fadH1 (2,4-dienoyl-CoA reductase FadH1) in Pseudomonas aeruginosa

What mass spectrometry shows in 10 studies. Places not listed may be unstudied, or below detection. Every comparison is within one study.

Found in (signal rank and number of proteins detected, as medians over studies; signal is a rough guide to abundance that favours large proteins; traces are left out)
- cultured cells	no. 1300 of 3300 (7 studies, 1100 to 2300)
- cultured cells (Pseudomonas aeruginosa with Pseudomonas phage WCHPA-P1)	no. 1400 of 3400 (1 study)
- cultured cells (Pseudomonas aeruginosa with Pseudomonas phage phiKZ)	no. 1700 of 3000 (2 studies, 1600 to 1700)

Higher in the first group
- nutrient-replete growth vs 48 h nitrogen starvation [Pseudomonas aeruginosa UCBPP-PA14 cells in MOPS minimal medium]: 3.6x (n=4)